Plasma polar metabolites after 71 hours of low-dose glucagon versus saline infusion in adults with overweight or obesity

Healthy adults with overweight or obesity were randomized to a 72-hour intravenous infusion of glucagon at 12.5 ng/kg/min or saline. Fasting plasma drawn at 71 hours is compared between the two arms. Glucagon drives hepatic amino acid catabolism and fatty acid oxidation.

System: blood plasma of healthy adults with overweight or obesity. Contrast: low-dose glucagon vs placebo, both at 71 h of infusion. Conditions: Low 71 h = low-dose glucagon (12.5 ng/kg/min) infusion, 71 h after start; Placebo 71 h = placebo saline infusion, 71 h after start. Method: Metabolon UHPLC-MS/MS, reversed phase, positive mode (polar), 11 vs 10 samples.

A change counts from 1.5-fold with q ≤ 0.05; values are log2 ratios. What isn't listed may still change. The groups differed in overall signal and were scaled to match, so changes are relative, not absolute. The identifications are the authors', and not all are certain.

Of 171 compounds tested, 4 were higher and 19 lower in “Low 71 h” than in “Placebo 71 h”.

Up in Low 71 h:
- Xanthurenic acid: +1.7, 10/11 agree
- CAR 4:0;OH: +1.0, 10/11 agree
- Indole-3-carboxaldehyde: +0.8, 10/11 agree
- Sarcosine: +0.7, 10/11 agree

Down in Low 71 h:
- 3-Amino-2-piperidone: -1.6, 11/11 agree
- 2-Aminoheptanoic acid: -1.5, 11/11 agree
- gamma-Glutamylglutamic acid: -1.4, 11/11 agree
- gamma-Glutamylthreonine: -1.1, 11/11 agree
- 3-Methylhistidine: -1.1, 11/11 agree
- gamma-Glutamylglycine: -1.0, 10/11 agree
- N-Acetylarginine: -1.0, 10/11 agree
- S-Methylcysteine sulfoxide: -0.9, 10/11 agree
- Threonine: -0.9, 11/11 agree
- Ectoine: -0.9, 9/11 agree
- 3-Methoxytyrosine: -0.8, 10/11 agree
- gamma-Glutamyllysine: -0.8, 10/11 agree
- Proline: -0.8, 11/11 agree
- 1-Pyrroline-5-carboxylic acid: -0.8, 11/11 agree
- Ornithine: -0.7, 11/11 agree
- gamma-Glutamylmethionine: -0.7, 11/11 agree
- Pipecolic acid: -0.7, 11/11 agree
- N-Methylhydroxyproline: -0.6, 10/11 agree
- gamma-Glutamylcitrulline (tentative): -0.6, 11/11 agree

Threonine, proline, ornithine and several gamma-glutamyl dipeptides are lower in glucagon recipients. Xanthurenic acid and hydroxybutyrylcarnitine (CAR 4:0;OH) are higher. Because the two arms are different people, some differences in diet-related compounds such as 3-methylhistidine and ectoine may reflect individual variation rather than glucagon.